== Proteus mirabilis Formate--tetrahydrofolate ligase (fhs) [B4ET09] ==

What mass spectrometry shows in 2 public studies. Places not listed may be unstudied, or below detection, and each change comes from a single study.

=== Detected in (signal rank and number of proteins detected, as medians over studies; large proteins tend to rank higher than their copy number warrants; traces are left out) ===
cultured cells; rank 570 of 1700 (1 study)
biofilm (Proteus mirabilis with Escherichia coli); rank 1700 of 5300 (1 study)
biofilm (Proteus mirabilis with Escherichia coli with Enterococcus faecalis); rank 1800 of 5700 (1 study)
biofilm (Proteus mirabilis with Enterococcus faecalis); rank 1700 of 5000 (1 study)